# PE 16:0_18:1

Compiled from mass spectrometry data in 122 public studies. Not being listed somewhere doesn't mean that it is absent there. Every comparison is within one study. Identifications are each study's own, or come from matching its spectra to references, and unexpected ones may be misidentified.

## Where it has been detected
blood plasma (Homo sapiens); 22 studies
liver (Mus musculus); 9 studies
blood plasma (Mus musculus); 6 studies
heart (Mus musculus); 4 studies
blood serum (Homo sapiens); 3 studies
feces (Mus musculus); 3 studies
cecal contents (Mus musculus); 3 studies
blood serum (Mus musculus); 3 studies
feces (Homo sapiens); 2 studies
A549 cells (Homo sapiens); 2 studies
left ventricle (Homo sapiens); 2 studies
MDA-MB-231 cells (Homo sapiens); 2 studies
PANC-1 cells (Homo sapiens); 2 studies
MIA PaCa-2 cells (Homo sapiens); 2 studies
Hep3B cells (Homo sapiens); 2 studies
brain (Mus musculus); 2 studies
ear skin (Mus musculus); 2 studies
bone marrow-derived macrophages (Mus musculus); 2 studies
basal ganglia (Mus musculus); 2 studies
cerebellum (Mus musculus); 2 studies
cerebral cortex (Mus musculus); 2 studies
hippocampus (Mus musculus); 2 studies
hypothalamus (Mus musculus); 2 studies
medulla (Mus musculus); 2 studies
midbrain (Mus musculus); 2 studies
olfactory bulb (Mus musculus); 2 studies
pons (Mus musculus); 2 studies
thalamus (Mus musculus); 2 studies
colon contents (Mus musculus); 2 studies
lung (Mus musculus); 2 studies
CD8+ T cells (Mus musculus); 2 studies
cerebrum (Mus musculus); 2 studies
right ventricle (Rattus norvegicus); 2 studies
bulb (Allium sativum); 1 study
shoot (Arabidopsis thaliana); 1 study
skeletal muscle (Bos taurus); 1 study
MDCK cells (Canis lupus familiaris); 1 study
1771 cells (Canis lupus familiaris); 1 study
17CM98 cells (Canis lupus familiaris); 1 study
Abram cells (Canis lupus familiaris); 1 study
Angus cells (Canis lupus familiaris); 1 study
Bliley cells (Canis lupus familiaris); 1 study
C2 cells (Canis lupus familiaris); 1 study
CML10C2 cells (Canis lupus familiaris); 1 study
CML6M cells (Canis lupus familiaris); 1 study
CMT12 cells (Canis lupus familiaris); 1 study
CMT27 cells (Canis lupus familiaris); 1 study
CTAC cells (Canis lupus familiaris); 1 study
Cindy-HSA cells (Canis lupus familiaris); 1 study
D17 cells (Canis lupus familiaris); 1 study
DH82 cells (Canis lupus familiaris); 1 study
Den-HSA cells (Canis lupus familiaris); 1 study
Gracie cells (Canis lupus familiaris); 1 study
HMPOS cells (Canis lupus familiaris); 1 study
Jones cells (Canis lupus familiaris); 1 study
Kinsey cells (Canis lupus familiaris); 1 study
McKinley cells (Canis lupus familiaris); 1 study
Moresco cells (Canis lupus familiaris); 1 study
Nike cells (Canis lupus familiaris); 1 study
OS24 cells (Canis lupus familiaris); 1 study
OSA8 cells (Canis lupus familiaris); 1 study
PARKS cells (Canis lupus familiaris); 1 study
SB cells (Canis lupus familiaris); 1 study
STSA-1 cells (Canis lupus familiaris); 1 study
Tyler1 cells (Canis lupus familiaris); 1 study
Tyler2 cells (Canis lupus familiaris); 1 study
Yamane cells (Canis lupus familiaris); 1 study
skeletal muscle (Danio rerio); 1 study
head (Drosophila melanogaster); 1 study
fruit (Fragaria x ananassa); 1 study
whole body (Haemonchus contortus); 1 study
HEK293 cells (Homo sapiens); 1 study
dried blood spots (Homo sapiens); 1 study
iPSC-derived cardiomyocytes (Homo sapiens); 1 study
tongue (Homo sapiens); 1 study
liver (Homo sapiens); 1 study
CD4+ T cells (Homo sapiens); 1 study
breast milk (Homo sapiens); 1 study
bone (Homo sapiens); 1 study
intestinal lumen (Homo sapiens); 1 study
stool (Homo sapiens); 1 study
fallopian tube epithelial cells (Homo sapiens); 1 study
ovarian cancer cells (Homo sapiens); 1 study
A375 cells (Homo sapiens); 1 study
A549 cells (Homo sapiens with Rickettsia parkeri); 1 study
umbilical cord blood plasma (Homo sapiens); 1 study
HCT116 spheroids (Homo sapiens); 1 study
HT-29 spheroids (Homo sapiens); 1 study
aortic valve (Homo sapiens); 1 study
U2OS cells (Homo sapiens); 1 study
MCF-7 cells (Homo sapiens); 1 study
T-47D cells (Homo sapiens); 1 study
blood (Homo sapiens); 1 study
temporal cortex (Brodmann area 38) (Homo sapiens); 1 study
RCC4 cells (Homo sapiens); 1 study
dorsolateral prefrontal cortex (Homo sapiens); 1 study
HT-1080 cells (Homo sapiens); 1 study
adipocyte spheroids (Homo sapiens); 1 study
glioblastoma stem cells (Homo sapiens); 1 study
white adipose tissue (Homo sapiens); 1 study
liver (Macaca fascicularis); 1 study
blood serum (Macaca fascicularis); 1 study
hepatic portal vein serum (Macaca fascicularis); 1 study
brain (Mesocricetus auratus); 1 study
C2C12 cells (Mus musculus); 1 study
adrenal gland (Mus musculus); 1 study
brown adipose tissue (Mus musculus); 1 study
eye (Mus musculus); 1 study
kidney (Mus musculus); 1 study
skeletal muscle (Mus musculus); 1 study
small intestine (Mus musculus); 1 study
testis (Mus musculus); 1 study
white adipose tissue (Mus musculus); 1 study
cecal contents (Mus musculus with Clostridioides difficile); 1 study
blood plasma (Mus musculus with Plasmodium chabaudi); 1 study
cecum (Mus musculus with Escherichia coli); 1 study
cecum (Mus musculus); 1 study
retina (Mus musculus); 1 study
spleen B cells (Mus musculus); 1 study
embryonic fibroblasts (Mus musculus); 1 study
cultured kidney cells (Mus musculus); 1 study
lung (Mus musculus with Mycobacterium tuberculosis); 1 study
adipose tissue (Mus musculus); 1 study
colon mucosa (Mus musculus); 1 study
inguinal adipose tissue (Mus musculus); 1 study
perigonadal adipose tissue (Mus musculus); 1 study
KPC cells (Mus musculus); 1 study
tumor allograft (Mus musculus); 1 study
stomach contents (Mus musculus); 1 study
proximal small intestine contents (Mus musculus); 1 study
mid small intestine contents (Mus musculus); 1 study
distal small intestine contents (Mus musculus); 1 study
bone marrow myeloid cells (Mus musculus); 1 study
heart ventricle (Mus musculus); 1 study
liver tumor (Mus musculus); 1 study
gastrocnemius muscle (Mus musculus); 1 study
spinal cord (Mus musculus); 1 study
cultured cells (Mycoplasma mycoides); 1 study
spleen (Myotis lucifugus); 1 study
spleen (Myotis lucifugus with Pseudogymnoascus destructans); 1 study
white adipose tissue (Myotis lucifugus); 1 study
leaf (Ocimum basilicum); 1 study
blood serum (Rattus norvegicus); 1 study
gastrocnemius muscle (Rattus norvegicus); 1 study
heart (Rattus norvegicus); 1 study
kidney (Rattus norvegicus); 1 study
lung (Rattus norvegicus); 1 study
liver (Rattus norvegicus); 1 study
brown adipose tissue (Rattus norvegicus); 1 study
white adipose tissue (Rattus norvegicus); 1 study
blood plasma (Rattus norvegicus); 1 study
fruit (Solanum lycopersicum); 1 study
optic chiasm (Xenopus laevis); 1 study
optic tectum (Xenopus laevis); 1 study

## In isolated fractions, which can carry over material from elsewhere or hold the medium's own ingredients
skeletal muscle, mitochondria (Homo sapiens); 1 study
frontal cortex, extracellular vesicles (Homo sapiens); 1 study
endothelial cells, extracellular vesicles (Mus musculus); 1 study
heart, mitochondria (Mus musculus); 1 study
skeletal muscle, mitochondria (Mus musculus); 1 study
kidney cortex, mitochondria (Rattus norvegicus); 1 study

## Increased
serum from older men | diabetes vs non-diabetic controls | 2.3-fold (n=5)
anterior midshaft tibial cortical bone of human female body donors | skeletonised bone after 219-872 days outdoors vs fresh bone before placement | 5.6-fold (n=4)
bone marrow-derived macrophages from male C57BL/6J mice | TLR2 ligand (48 h) vs untreated | 3.9-fold (n=4)
bone marrow-derived macrophages from male C57BL/6J mice | TLR4 ligand (48 h) vs untreated | 1.8-fold (n=4)
bone marrow-derived macrophages from male C57BL/6J mice | TLR7 ligand (48 h) vs untreated | 5.7-fold (n=4)
bone marrow-derived macrophages from male C57BL/6J mice | TLR9 ligand (48 h) vs untreated | 6.6-fold (n=4); this study has 2 more such comparisons
bone marrow-derived macrophages differentiated in culture from C57BL/6J mice | TLR2 ligand (24 h) vs untreated | 1.7-fold (n=4)
bone marrow-derived macrophages differentiated in culture from C57BL/6J mice | TLR7 ligand (24 h) vs untreated | 2.1-fold (n=4)
bone marrow-derived macrophages differentiated in culture from C57BL/6J mice | TLR9 ligand (24 h) vs untreated | 1.9-fold (n=4)
bone marrow-derived macrophages differentiated in culture from C57BL/6J mice | TLR2 ligand (48 h) vs untreated | 4.1-fold (n=4); this study has 3 more such comparisons
bone marrow-derived macrophages from C57BL/6J mice | TLR2 ligand (48 h) vs untreated, wild type | 3.1-fold (n=4)
bone marrow-derived macrophages from C57BL/6J mice | TLR4 ligand (48 h) vs untreated, wild type | 2.1-fold (n=4)
bone marrow-derived macrophages from C57BL/6J mice | TLR2 ligand (48 h) vs untreated, TRIF knockout | 2.8-fold (n=4)
bone marrow-derived macrophages from C57BL/6J mice | TLR3 ligand (48 h) vs untreated, TRIF knockout | 2.3-fold (n=4)
bone marrow-derived macrophages from C57BL/6J mice | TLR4 ligand (48 h) vs untreated, TRIF knockout | 2.7-fold (n=3)
bone marrow-derived macrophages from C57BL/6J mice | TLR2 ligand (48 h) vs untreated | 2.9-fold (n=4)
bone marrow-derived macrophages from C57BL/6J mice | TLR4 ligand (48 h) vs untreated | 2.4-fold (n=4)
bone marrow-derived macrophages from C57BL/6J mice | TLR7 ligand (48 h) vs untreated | 3.1-fold (n=4)
bone marrow-derived macrophages from C57BL/6J mice | TLR9 ligand (48 h) vs untreated | 3.1-fold (n=4)
bone marrow-derived macrophages from C57BL/6J mice | TLR4 ligand (48 h) vs untreated, in MyD88 knockout | 1.9-fold (n=4)
bone marrow-derived macrophages from C57BL/6J mice, wild-type | TLR4 ligand vs untreated | 2.5-fold (n=4)
bone marrow-derived macrophages from C57BL/6J mice, wild-type | TLR4 ligand plus interferon-gamma vs untreated | 2.4-fold (n=4)
bone marrow-derived macrophages from C57BL/6J mice, IFNAR knockout | interferon-gamma vs untreated, in IFNAR knockout cells | 2-fold (n=4)
bone marrow-derived macrophages from C57BL/6J mice, IFNAR knockout | TLR4 ligand vs untreated, in IFNAR knockout cells | 3-fold (n=4)
bone marrow-derived macrophages from C57BL/6J mice, IFNAR knockout | TLR4 ligand plus interferon-gamma vs untreated, in IFNAR knockout cells | 2.8-fold (n=4)
bone marrow-derived macrophages from mice | LPS plus IFNγ vs untreated | 3.2-fold (n=4)
activated OT-I CD8+ T cells from mice expanded in culture | phosphoethanolamine (1 day) vs control medium | 4.7-fold (n=5)
activated OT-I CD8+ T cells from mice expanded in culture | phosphoethanolamine (3 days) vs control medium | 3.5-fold (n=5)
activated OT-I CD8+ T cells from mice expanded in culture | phosphoethanolamine (5 days) vs control medium | 4.4-fold (n=5)
cecal content of cefoperazone-treated adult C57BL/6 mice | 30 h after C. difficile challenge vs before challenge | 2.7-fold (n=7)
hearts of adult male C57BL/6J mice | transverse aortic constriction vs sham, in Pla2g6 wild-type mice | 1.9-fold (n=4)
ventricles of 26-week-old female mice | dilated cardiomyopathy vs non-transgenic, both on standard chow | 2.3-fold (n=8)
ventricles of 26-week-old male mice | dilated cardiomyopathy vs non-transgenic, both on standard chow | 2.2-fold (n=7)
kidney of 8-10 week old male C57BL/6J mice | Fads2 knockout vs wild type | 1.7-fold (n=3)
liver of 8-10 week old male C57BL/6J mice | Fads2 knockout vs wild type | 1.7-fold (n=3)
liver of female fat-1 transgenic mice fed a high-fat diet | ethanol binge (5 g/kg, 9 h) vs saline, fat-1 mice on a high-fat diet | 1.9-fold (n=7)
human MDA-MB-231 breast cancer cells | Zeb1 stable knockdown vs shCtrl control | 2.1-fold (n=9)
human Panc1 pancreatic ductal adenocarcinoma cells | gemcitabine-resistant vs control | 1.7-fold (n=3)

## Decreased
EDTA blood plasma of 10-month-old male db/m mice | night (ZT17) vs day (ZT5) in db/m mice | 2-fold (n=3)
blood plasma of 26-week-old female mice | alkylglycerol diet vs standard chow, in dilated cardiomyopathy | 1.9-fold (n=7)
blood plasma of 26-week-old female mice | alkylglycerol diet vs standard chow, in non-transgenic mice | 1.7-fold (n=11)
blood plasma of 26-week-old male mice | alkylglycerol diet vs standard chow, in dilated cardiomyopathy | 2-fold (n=8)
luminal contents of the cecum of C57BL/6 mice | amoxicillin vs vehicle | 5.3-fold (n=6)
mouse Ift88-null kidney cells | Ift88 knockout vs Ift88 rescue | 1.6-fold (n=6)
feces of female C57BL/6J mice bearing subcutaneous tumors | grain-based chow vs low-fiber purified diet, both with anti-PD-1 | 19-fold (n=6)
human MCF-7 breast cancer cells | giredestrant plus palbociclib (7 days) vs DMSO | 1.6-fold (n=4)
human MiaPaCa2 pancreatic cancer cells | gemcitabine-resistant vs control | 1.6-fold (n=3)
human U2OS osteosarcoma cells expressing Dmr-PERK | dimerizer (24 h) vs untreated | 1.7-fold (n=3)